**Sus scrofa AP3D1 AP-3 complex subunit delta-1 isoform 3 [M3VK02]**

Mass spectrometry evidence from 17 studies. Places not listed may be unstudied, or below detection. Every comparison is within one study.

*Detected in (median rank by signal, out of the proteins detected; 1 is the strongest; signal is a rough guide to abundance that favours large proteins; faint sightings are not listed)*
  caudate nucleus [#450 of 5100 (1 study)]
  anterior pituitary cells [#540 of 6400 (1 study)]
  cerebral cortex [#670 of 4600 (1 study)]
  endometrium [#920 of 5100 (1 study)]
  granulosa cells [#770 of 3100 (1 study)]
  kidney [#820 of 3300 (1 study)]
  pancreas [#1200 of 6500 (2 studies, 1000 to 1500)]
  pancreatic ductal organoids [#1700 of 8300 (1 study)]
  duodenum [#1100 of 3500 (1 study)]
  IPEC-J2 cells (Sus scrofa with Salmonella enterica) [#890 of 2100 (1 study)]
  stomach pylorus [#1100 of 3000 (1 study)]
  proximal colon [#1200 of 3500 (1 study)]
  distal colon [#1200 of 3200 (1 study)]
  ileum [#1400 of 3300 (1 study)]
  jejunum [#880 of 1300 (1 study)]
  lung upper lobe [#1400 of 2900 (1 study)]
  IPEC-J2 cells [#1200 of 2000 (1 study)]
  lung lower lobe [#1500 of 3200 (1 study)]
  jejunum [#1500 of 3500 (1 study)]
  cecum [#1600 of 3500 (1 study)]
  lung [#2200 of 6100 (1 study)]
  liver [#2300 of 5600 (1 study)]
  breast [#1500 of 2200 (1 study)]
  stomach fundus [#1600 of 2400 (1 study)]
  airway leukocytes [#1700 of 2400 (1 study)]
  lung [#2600 of 4600 (1 study)]